## Frem2 – FRAS1 related extracellular matrix 2 in Rattus norvegicus [D3ZG74]

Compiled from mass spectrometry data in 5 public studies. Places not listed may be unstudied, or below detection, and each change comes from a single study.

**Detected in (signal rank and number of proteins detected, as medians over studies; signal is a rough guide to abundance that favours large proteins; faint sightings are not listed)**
• heart primordium [no. 810 of 7200 (1 study)]
• primitive heart tube [no. 1400 of 7100 (1 study)]
• prostate [no. 2000 of 3900 (1 study)]
• neurointermediate lobe of pituitary [no. 4000 of 7800 (1 study)]
• glomerulus [no. 3600 of 6200 (1 study)]

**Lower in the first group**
• 6 h after oleic acid vs before treatment — lung tissue of rats — 1.8× (n=3)